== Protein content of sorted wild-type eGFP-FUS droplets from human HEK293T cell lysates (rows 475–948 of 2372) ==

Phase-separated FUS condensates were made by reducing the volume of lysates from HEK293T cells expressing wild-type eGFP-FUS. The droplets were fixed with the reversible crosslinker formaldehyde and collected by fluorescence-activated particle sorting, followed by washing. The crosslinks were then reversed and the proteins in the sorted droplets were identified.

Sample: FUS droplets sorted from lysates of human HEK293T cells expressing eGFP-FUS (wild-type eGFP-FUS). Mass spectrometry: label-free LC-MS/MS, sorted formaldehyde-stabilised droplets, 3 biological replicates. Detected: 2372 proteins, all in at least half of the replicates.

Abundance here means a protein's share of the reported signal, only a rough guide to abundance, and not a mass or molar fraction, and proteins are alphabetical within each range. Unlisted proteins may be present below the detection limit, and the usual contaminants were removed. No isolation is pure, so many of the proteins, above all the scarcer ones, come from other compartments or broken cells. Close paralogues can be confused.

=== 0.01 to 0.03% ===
Gene name	Usual location
AARS2	mitochondrion
ABCF1	cytoplasm and nucleus
ABCF2	
ACADM	mitochondrion
ACAT2	cytoplasm and cytosol
ACSL3	mitochondrion and peroxisome
ACTN1	cytoplasm and cytoskeleton
ACTR1A	cytoplasm and cytoskeleton
ACTR2	cytoplasm and cytoskeleton
ACTR3	cytoplasm and cytoskeleton
ADAR	cytoplasm and nucleus
ADH5	cytoplasm
ADSL	
AGK	mitochondrion
AGPS	peroxisome
AHNAK	nucleus
AIMP1	nucleus and cytoplasm
AIMP2	cytoplasm and cytosol
ALDH1B1	mitochondrion
ALDH7A1	cytoplasm and cytosol
ALDH9A1	cytoplasm and cytosol
ALYREF	nucleus and cytoplasm
ANAPC1	
ANP32E	cytoplasm and nucleus
ANXA2/ANXA2P2	secreted and extracellular space
ANXA6	cytoplasm and melanosome
AP1B1	Golgi and cytoplasmic vesicle
AP1G1	Golgi and cytoplasmic vesicle
AP2A1	cell membrane and membrane
AP2A2	cell membrane and membrane
API5	nucleus and cytoplasm
APMAP	membrane
APRT	cytoplasm
ARCN1	cytoplasm and Golgi
ARF4	Golgi and membrane
ARHGDIA	cytoplasm
ARL6IP5	endoplasmic reticulum and cell membrane
ATAD3A	mitochondrion
ATP1B3	apical cell membrane and basolateral cell membrane
ATP5PB	mitochondrion
ATP5PD	mitochondrion
ATP5PO	mitochondrion
ATP6V1A	cytoplasm and cytosol
ATXN10	cytoplasm and perinuclear region
BAZ1A	nucleus
BCAP31	endoplasmic reticulum
BTAF1	nucleus
BTF3	cytoplasm and nucleus
BUB3	nucleus and chromosome
BZW1	
BZW2	cytoplasm
CA2	cytoplasm and cell membrane
CALR	endoplasmic reticulum and cytoplasm
CAMSAP2	cytoplasm and cytoskeleton
CAPZA1	cytoplasm and cytoskeleton
CAPZB	cytoplasm and cytoskeleton
CARM1	nucleus and cytoplasm
CBR1	cytoplasm
CCAR2	nucleus and cytoplasm
CD81	cell membrane and basolateral cell membrane
CDC37	cytoplasm
CDC42	cell membrane and cytoplasm
CDC5L	nucleus and cytoplasm
CEP135	cytoplasm and cytoskeleton
CIP2A	cytoplasm and chromosome
CKMT1A	mitochondrion
CLIC1	nucleus and cytoplasm
COPG2	cytoplasm and cytosol
COPS2	cytoplasm and nucleus
COPS3	cytoplasm and nucleus
COPS4	cytoplasm and nucleus
COX4I1	mitochondrion
CPD	cell membrane
CPNE3	nucleus and cytoplasm
CPSF1	nucleus and nucleoplasm
CPSF2	nucleus
CSDE1	cytoplasm and stress granule
CSNK2A1/CSNK2A3	nucleus
CSNK2B	nucleus
CTNNA1	cytoplasm and cytoskeleton
CUL1	
CUL4B	cytoplasm and nucleus
CYC1	mitochondrion
CYFIP1	cytoplasm and perinuclear region
CYP51A1	endoplasmic reticulum and microsome membrane
DARS2	mitochondrion
DDX18	nucleus and nucleolus
DDX39A	nucleus and cytoplasm
DDX42	cytoplasm and nucleus
DDX6	cytoplasm and p-body
DKC1	nucleus and nucleolus
DLAT	mitochondrion
DLD	mitochondrion and nucleus
DNAJA2	membrane
DNAJB1	cytoplasm and nucleus
DNAJC13	early endosome and early endosome membrane
DNAJC7	cytoplasm and nucleus
DNM1L	cytoplasm and cytosol
DOCK7	cell projection and axon
DRG1	nucleus and cytoplasm
DYNC2H1	cytoplasm and cytoskeleton
EDC4	cytoplasm and p-body
EEF1B2	
EIF2S1	cytoplasm and stress granule
EIF2S2	cytoplasm and cytosol
EIF3D	cytoplasm
EIF3G	cytoplasm and nucleus
EIF3H	cytoplasm
EIF4G2	
EIF4H	cytoplasm and perinuclear region
EIF5	cytoplasm
ELAC2	mitochondrion and nucleus
EPHX1	microsome membrane and endoplasmic reticulum
ERLIN2	endoplasmic reticulum
ESD	cytoplasm and cytoplasmic vesicle
ESYT1	endoplasmic reticulum and cell membrane
ETF1	cytoplasm
ETFA	mitochondrion
ETFB	mitochondrion
FAF2	cytoplasm and lipid droplet
FAM120A	cytoplasm and cell membrane
FANCI	nucleus and cytoplasm
FARSA	cytoplasm
FARSB	cytoplasm
FEN1	nucleus and nucleolus
FHL1	cytoplasm and nucleus
FMC1/LUC7L2	mitochondrion
FUBP3	nucleus
G3BP2	cytoplasm and stress granule
GEMIN4	cytoplasm and nucleus
GEMIN5	nucleus and nucleoplasm
GIT1	cytoplasm and synapse
GLO1	
GLRX3	cytoplasm and cytosol
GNB1	
GOLGB1	Golgi
GRWD1	nucleus and nucleolus
GTF3C1	nucleus
H3-3A	nucleus and chromosome
HADH	mitochondrion
HARS1	cytoplasm
HAT1	nucleus and mitochondrion
HDAC1	nucleus
HK2	mitochondrion and cytoplasm
HM13	endoplasmic reticulum and membrane
HPRT1	cytoplasm
HSD17B12	endoplasmic reticulum
HSDL2	peroxisome and mitochondrion
HSP90AB4P	cytoplasm
HSPA4L	cytoplasm and nucleus
HTT	cytoplasm and nucleus
IDH2	mitochondrion
IDH3A	mitochondrion
INTS1	nucleus
IPO11	cytoplasm and nucleus
IPO8	cytoplasm and nucleus
IQGAP2	
IRS4	cell membrane
JUP	cell junction and adherens junction
KCTD12	presynaptic cell membrane and postsynaptic cell membrane
KNTC1	cytoplasm and nucleus
KPNA6	
KTN1	endoplasmic reticulum
LETM1	mitochondrion
LMAN1	endoplasmic reticulum and Golgi
LMAN2	endoplasmic reticulum and Golgi
LRRC40	
MACF1	cytoplasm and cytoskeleton
MAGOHB	nucleus
MAPK1	cytoplasm and cytoskeleton
MAPRE1	cytoplasm and cytoskeleton
MAT2A	
MDC1	nucleus and chromosome
MIF	secreted and cytoplasm
MKI67	chromosome and nucleus
MMS19	nucleus and cytoplasm
MRI1	nucleus and cytoplasm
MRPS31	mitochondrion
MSH2	nucleus and chromosome
MSN	cell membrane and cytoplasm
MT-CO2	mitochondrion
MTCH2	mitochondrion
MTOR	lysosome and endoplasmic reticulum
MYH14	
NACA	cytoplasm and nucleus
NAP1L4	nucleus and cytoplasm
NASP	cytoplasm and nucleus
NAT10	nucleus and nucleolus
NCAPG	nucleus and cytoplasm
NCBP1	nucleus and cytoplasm
NCSTN	membrane and cytoplasmic vesicle membrane
NDUFS2	mitochondrion
NDUFS3	mitochondrion
NIPSNAP1	mitochondrion
NNT	mitochondrion
NOC2L	nucleus and nucleoplasm
NOLC1	nucleus and nucleolus
NOP2	nucleus and nucleolus
NOP56	nucleus and nucleolus
NSDHL	endoplasmic reticulum and lipid droplet
NT5DC2	cytoplasm
NUP93	nucleus and nuclear pore complex
OAT	mitochondrion
OTUB1	cytoplasm
PABPC4	cytoplasm
PBRM1	nucleus
PCMT1	cytoplasm and cytosol
PDHA1	mitochondrion
PDHB	mitochondrion
PDIA4	endoplasmic reticulum and melanosome
PELP1	nucleus and nucleolus
PFAS	cytoplasm
PGAM5	mitochondrion
PGM1	cytoplasm
PI4KA	cytoplasm and cell membrane
PITPNB	Golgi and endoplasmic reticulum
PITRM1	mitochondrion
POLA1	nucleus and cytoplasm
POLD1	nucleus
POLE	nucleus
POLR1A	nucleus and nucleolus
POLR2B	nucleus
PPIB	virion and endoplasmic reticulum
PPM1G	cytoplasm and membrane
PRKAR2A	cytoplasm and cell membrane
PRKCSH	endoplasmic reticulum
PRMT1	nucleus and nucleoplasm
PRPF40A	nucleus
PRPF6	nucleus and nucleoplasm
PRPS1	
PRRC2A	cytoplasm and nucleus
PRRC2C	cytoplasm and stress granule
PSMD14	
PSME2	
PSME3	nucleus and cytoplasm
PTGES3	cytoplasm
PUF60	nucleus
PYCR2	cytoplasm and mitochondrion
RAB11B	recycling endosome membrane and cytoplasmic vesicle
RAB2A	endoplasmic reticulum and melanosome
RAB5C	cell membrane and early endosome membrane
RAB6A	Golgi and cytoplasmic vesicle
RAB7A	cytoplasmic vesicle and phagosome membrane
RAC1	cell membrane and melanosome
RAD50	nucleus and chromosome
RANBP1	
RBBP4	nucleus and chromosome
RBM10	nucleus
RBM12	nucleus
RBM39	nucleus
RBM4	nucleus and nucleolus
RCC1	nucleus and chromosome
RCC2	nucleus and nucleolus
RCN2	endoplasmic reticulum
RIF1	nucleus and chromosome
RPA2	nucleus and pml body
RPL13A	cytoplasm
RPL22	cytoplasm
RPL26	cytoplasm
RPL28	cytoplasm
RPL30	cytoplasm
RPL32	cytoplasm
RPL34	cytoplasm and cytosol
RPL35A	cytoplasm
RPL36	cytoplasm and cytosol
RPS12	cytoplasm and nucleus
RPS23	cytoplasm and cytosol
RPS24	cytoplasm and nucleus
RPS26	cytoplasm and cytosol
RPS27	cytoplasm and nucleus
RRBP1	endoplasmic reticulum
RRP12	nucleus and nucleolus
RRP1B	nucleus and nucleolus
RTN4	endoplasmic reticulum and cell membrane
RTRAF	nucleus and cytoplasm
SAFB	nucleus
SAR1A	endoplasmic reticulum and Golgi
SART3	nucleus and nucleoplasm
SCFD1	cytoplasm and endoplasmic reticulum
SDHA	mitochondrion
SEC23A	cytoplasmic vesicle and copii-coated vesicle membrane
SEC61A1	endoplasmic reticulum
SEPTIN2	cytoplasm and cytoskeleton
SEPTIN7	cytoplasm and chromosome
SERBP1	cytoplasm and nucleus
SET	cytoplasm and cytosol
SF1	nucleus
SF3A3	nucleus
SHROOM3	cell junction and adherens junction
SLC1A5	cell membrane and melanosome
SLC25A13	mitochondrion
SLK	cytoplasm
SMCHD1	chromosome
SMU1	cytoplasm and nucleus
SNRPA1	nucleus
SNRPB/SNRPN	cytoplasm and cytosol
SNRPD1	cytoplasm and cytosol
SNRPD2	cytoplasm and cytosol
SNRPD3	cytoplasm and cytosol
SPTBN2	cytoplasm and cytoskeleton
SRM	
SRP72	cytoplasm and endoplasmic reticulum
SRPRB	endoplasmic reticulum
SRRM2	nucleus
SRSF1	cytoplasm and nucleus
SRSF6	nucleus
SRSF7	nucleus and cytoplasm
SRSF9	nucleus
SSBP1	mitochondrion
SSR4	endoplasmic reticulum
SSRP1	nucleus and nucleolus
SUPT5H	nucleus
SURF4	endoplasmic reticulum and Golgi
SYMPK	cytoplasm and cytoskeleton
TAGLN2	
TALDO1	nucleus and cytoplasm
TARBP1	
TFG	endoplasmic reticulum
TFRC	cell membrane and melanosome
THOC2	nucleus and cytoplasm
TIAL1	nucleus and cytoplasm
TIMM44	mitochondrion
TIMM50	mitochondrion and nucleus
TMED10	endoplasmic reticulum and Golgi
TMED9	endoplasmic reticulum and Golgi
TMPO	nucleus and chromosome
TMX1	endoplasmic reticulum and mitochondrion
TNPO3	nucleus and cytoplasm
TOMM40	mitochondrion
TOMM70	mitochondrion
TOP1	nucleus and nucleolus
TP53	cytoplasm and nucleus
TRA2B	nucleus
TRIP12	nucleus and nucleoplasm
TRIP13	
TRMT10C	mitochondrion
TSN	cytoplasm and nucleus
TTLL12	cytoplasm and midbody
TUBA1A	cytoplasm and cytoskeleton
TUBA1C	cytoplasm and cytoskeleton
TUBB6	cytoplasm and cytoskeleton
TXNDC5	endoplasmic reticulum
UBA2	cytoplasm and nucleus
UBE2D3	cell membrane and endosome membrane
UBE2M	
UBE2N	nucleus and cytoplasm
UBE2O	cytoplasm and nucleus
UBR1	cytoplasm and cytosol
UBR5	nucleus and cytoplasm
UCHL5	cytoplasm and nucleus
UMPS	
UNC45A	cytoplasm and perinuclear region
USP24	
VAT1	cytoplasm and mitochondrion
VDAC3	mitochondrion and membrane
WARS1	cytoplasm
WDR77	nucleus and cytoplasm
YWHAG	cytoplasm and cytosol
ZMYM4	
ZNF326	nucleus

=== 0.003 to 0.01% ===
Gene	Usual location
ABCD3	peroxisome
ACIN1	nucleus and nucleoplasm
AIP	cytoplasm
APPL2	early endosome membrane and nucleus
BAG6	cytoplasm and cytosol
BCLAF1	cytoplasm and nucleus
BRIX1	nucleus and nucleolus
CAPRIN1	cytoplasm and cytoplasmic ribonucleoprotein granule
CCAR1	cytoplasm and perinuclear region
CCDC47	endoplasmic reticulum and rough endoplasmic reticulum membrane
CHD8	nucleus
CIAPIN1	cytoplasm and nucleus
CLIC4	cytoplasm and cytoskeleton
CLUH	cytoplasm and cytoplasmic granule
CNBP	nucleus and cytoplasm
CNP	membrane and melanosome
COPE	cytoplasm and Golgi
COPS6	nucleus and cytoplasm
CSNK2A2	nucleus and cytoplasm
CTNND1	cell junction and adherens junction
DCTN2	cytoplasm and cytoskeleton
DDX19A	cytoplasm and nucleus
DDX20	cytoplasm and nucleus
DHX36	nucleus and cytoplasm
DNAAF5	cytoplasm and dynein axonemal particle
DYNC1LI1	cytoplasm and chromosome
EIF3K	nucleus and cytoplasm
EZR	apical cell membrane and cell projection
FAM98A	
FDPS	cytoplasm
FH	mitochondrion and cytoplasm
GFPT1	
GLS	mitochondrion and cytoplasm
GNAI3	cytoplasm and cell membrane
GNL3	nucleus and nucleolus
GRSF1	mitochondrion and cytoplasm
H2AZ2/H2AZ1	nucleus and chromosome
HCFC1	cytoplasm and nucleus
HNRNPUL2	nucleus
IDE	cytoplasm and cytosol
INTS3	nucleus and cytoplasm
ITGB1	cell membrane and cell projection
KARS1	cytoplasm and cytosol
KDM1A	nucleus and chromosome
KPNA3	cytoplasm and nucleus
KPNA4	cytoplasm and nucleus
LAMP2	lysosome and endosome membrane
LARS2	mitochondrion
LBR	nucleus and endoplasmic reticulum
LDB1	nucleus
MAP2K1	cytoplasm and cytoskeleton
MOV10	cytoplasm and p-body
MRPS22	mitochondrion
NCAPH	nucleus and cytoplasm
NCKAP1	cell membrane and cell projection
NDUFS1	mitochondrion
NSF	cytoplasm
NUP160	nucleus and nuclear pore complex
NUP188	nucleus and nuclear pore complex
NXF1	nucleus and nucleoplasm
PAK2	cytoplasm and nucleus
PDE4D	apical cell membrane and cytoplasm
PDS5A	nucleus
PFKL	cytoplasm
PMPCA	mitochondrion
PNP	cytoplasm
POLR3A	nucleus and cytoplasm
POP1	nucleus and nucleolus
POTEE	
PRPSAP2	
PSMA4	cytoplasm and nucleus
PSMD8	
PYCR1	mitochondrion
RAB10	cytoplasmic vesicle membrane and Golgi
RAD23B	nucleus and cytoplasm
RAP1B/RAP1BL	cell membrane and cytoplasm
RAVER1	nucleus and cytoplasm
RCN1	endoplasmic reticulum
RFC2	nucleus
RFC5	nucleus
RNPEP	secreted
RO60	cytoplasm
RPL19	cytoplasm
RPL29	cytoplasm
RPL35	cytoplasm
RPL38	cytoplasm
RPLP2	
SAE1	nucleus
SAMM50	mitochondrion and cytoplasm
SEC16A	endoplasmic reticulum and Golgi
SEC22B	endoplasmic reticulum and Golgi
SEC23IP	cytoplasmic vesicle and copii-coated vesicle membrane
SEC31A	cytoplasm and cytoplasmic vesicle
SLC25A11	mitochondrion
SNRPB2	nucleus
SNRPE	cytoplasm and cytosol
SPAG9	cytoplasm and perinuclear region
STAG2	nucleus and chromosome
SUGT1	cytoplasm and nucleus
TBCE	cytoplasm and cytoskeleton
TBRG4	mitochondrion
TM9SF3	membrane
TMEM43	endoplasmic reticulum and nucleus
TOMM22	mitochondrion
TRRAP	nucleus
TTC4	nucleus and nucleoplasm
TXNL1	cytoplasm and nucleus
UBA6	
UCK2	
USP10	cytoplasm and nucleus
USP14	cytoplasm and cell membrane
WDR3	nucleus and nucleolus
ZFR	nucleus and cytoplasm
ZMPSTE24	endoplasmic reticulum and nucleus